SPS19 (Peroxisomal 2,4-dienoyl-CoA reductase SPS19 [(3E)-enoyl-CoA-producing]) in Saccharomyces cerevisiae [P32573]

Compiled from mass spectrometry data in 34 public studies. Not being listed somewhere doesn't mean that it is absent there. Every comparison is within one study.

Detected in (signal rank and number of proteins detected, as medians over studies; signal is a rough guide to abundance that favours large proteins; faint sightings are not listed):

- meiotic cells  rank 1400 of 2600 (1 study)
- cultured cells  rank 1700 of 3600 (22 studies, middle half 960 to 2200)
- colonies  rank 1500 of 2500 (1 study)

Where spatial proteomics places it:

- peroxisome  yeast cells

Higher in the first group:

- tunicamycin (4 h) vs untreated — wild-type Saccharomyces cerevisiae cells grown in SCD medium — quantified only in WT tunicamycin 4 h (n=4)
- tunicamycin (4 h) vs untreated, in rpn4 deletion cells — wild-type Saccharomyces cerevisiae cells grown in SCD medium — quantified only in rpn4 tunicamycin 4 h (n=4)
- ups1Δ vs wild type — Saccharomyces cerevisiae cells grown in synthetic complete glucose medium — 1.6x (n=4)
- 5 h vs 0 h in sporulation medium — diploid SK1 budding yeast cells — 1.6x (n=3)
- 10 h vs 0 h in sporulation medium — diploid SK1 budding yeast cells — 2.7x (n=3)
- 4 h at 37 °C vs 25 °C, wild type — BY4741 yeast cells grown in glycerol medium — 9.8x (n=4)
- 2 h glycerol at 37°C vs glucose, wild type — Saccharomyces cerevisiae BY4741 cells — 5.3x (n=4)
- 2 ug/ml tunicamycin (3 h) vs untreated — whole-cell homogenate of Saccharomyces cerevisiae (strain SSY122) cells grown in SCD medium — quantified only in tunicamycin (n=3)
- ethanol vs glucose as carbon source, wild type — Saccharomyces cerevisiae cells — quantified only in WT ethanol (n=4)
- oleate vs glucose as carbon source — whole cells of Saccharomyces cerevisiae strain BY4741 — 36x (n=4)
- glucose starvation in SC medium for 20 h vs exponential growth in glucose medium — haploid Saccharomyces cerevisiae cells grown in SCD medium — 13x (n=4)
- prior heat shock vs no heat shock, 1 h glucose starvation — haploid Saccharomyces cerevisiae cells grown in SCD medium — 1.9x (n=4)
- prior heat shock vs no heat shock, 1 h glucose starvation with antimycin A — haploid Saccharomyces cerevisiae cells grown in SCD medium — 2.2x (n=4)

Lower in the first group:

- nitrogen limitation (C/N 30) vs carbon limitation — Saccharomyces cerevisiae chemostat cultures at dilution rate 0.2 per hour — 4.9x (n=2)
- nitrogen limitation (C/N 50) vs carbon limitation — Saccharomyces cerevisiae chemostat cultures at dilution rate 0.2 per hour — 5.3x (n=2)
- nitrogen limitation (C/N 115) vs carbon limitation — Saccharomyces cerevisiae chemostat cultures at dilution rate 0.2 per hour — 5.7x (n=2)
- 2 h recovery vs YPE growth, wild type — Saccharomyces cerevisiae cells — 1.7x (n=3)
- ndt80 deletion vs wild type, both at 10 h in sporulation medium — diploid SK1 budding yeast cells — 1.5x (n=3)
- atg13 deletion vs wild type, both under nitrogen starvation — Saccharomyces cerevisiae W303-derived yeast cells — 2.1x (n=3)
- atg13 pho81 double deletion vs wild type, both under nitrogen starvation — Saccharomyces cerevisiae W303-derived yeast cells — 1.7x (n=3)
- antimycin A vs no antimycin A, 20 h glucose starvation — haploid Saccharomyces cerevisiae cells grown in SCD medium — 17x (n=4)
- 37 °C vs 23 °C in wild type — mitochondria isolated from Saccharomyces cerevisiae YPH499 cells — 2.7x (n=4)

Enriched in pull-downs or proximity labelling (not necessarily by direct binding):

- HA-PUB1 mutant N pull-down vs background control pull-down — anti-HA pull-downs from Saccharomyces cerevisiae cell lysates — quantified only in PUB1 mutant N (n=5)
- Phb2-FLAG pull-down vs untagged wild-type control, LDS elution — anti-FLAG pull-downs from lysed mitochondria of Saccharomyces cerevisiae — 3x (n=3)